**Toxoplasma gondii TGGT1_313150 (DUF89/Fructose bisphosphatase)**

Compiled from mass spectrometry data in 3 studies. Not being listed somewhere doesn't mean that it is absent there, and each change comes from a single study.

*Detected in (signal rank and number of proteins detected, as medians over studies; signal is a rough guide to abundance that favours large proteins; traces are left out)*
• tachyzoites | rank 2600 of 4800 (2 studies, 2600 to 2700)

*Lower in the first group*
• 1% oxygen vs 21% oxygen, in parasites with wild-type TgPRO, in Toxoplasma gondii tachyzoites (RH dKU80 background) complemented with TgPRO, grown in human fibroblasts and isolated: 1.3-fold (n=3)
• 1% oxygen vs 21% oxygen, in parasites with RNA-binding-deficient TgPRO mutant, in Toxoplasma gondii tachyzoites (RH dKU80 background) complemented with TgPRO, grown in human fibroblasts and isolated: 1.3-fold (n=3)